**GSTP1 knockout versus control in single cells of a human cancer cell line**

Single cells from a human cancer cell line lacking glutathione S-transferase P1 (GSTP1) were compared with single cells of the unedited line. GSTP1 conjugates glutathione to electrophiles and other reactive compounds and is one of the most abundant detoxifying enzymes in many carcinoma cells.

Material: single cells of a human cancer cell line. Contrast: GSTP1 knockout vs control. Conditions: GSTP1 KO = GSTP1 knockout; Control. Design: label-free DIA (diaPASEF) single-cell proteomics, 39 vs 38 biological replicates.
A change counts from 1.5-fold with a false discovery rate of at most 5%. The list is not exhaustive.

Of 2262 proteins tested, none was higher and 2 lower in “GSTP1 KO” than in “Control”.

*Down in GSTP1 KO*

| gene name | name | fold | consistent replicates | q |
| --- | --- | --- | --- | --- |
| PIGR | Polymeric immunoglobulin receptor | 1.6-fold | 27/31 | 0.04 |
| GLUL | Glutamine synthetase | 1.6-fold | 29/35 | 0.04 |

The polymeric immunoglobulin receptor and glutamine synthetase are lower in the knockout cells, and GSTP1 itself was not detected in most knockout cells. A knockout line is usually derived from a single edited clone, so small differences may reflect clonal variation rather than loss of GSTP1.